## UBR4, Ubiquitin protein ligase E3 component n-recognin 4 in Chlorocebus sabaeus

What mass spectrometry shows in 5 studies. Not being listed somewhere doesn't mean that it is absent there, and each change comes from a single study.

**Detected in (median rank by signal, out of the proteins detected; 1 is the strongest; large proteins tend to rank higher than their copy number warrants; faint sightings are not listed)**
Vero E6 cells (Chlorocebus sabaeus with Severe acute respiratory syndrome coronavirus 2) — rank 750 of 4300 (4 studies, 690 to 860)
Vero E6 cells — rank 1000 of 5100 (2 studies, 840 to 1200)
COS-7 cells — rank 1400 of 7900 (1 study)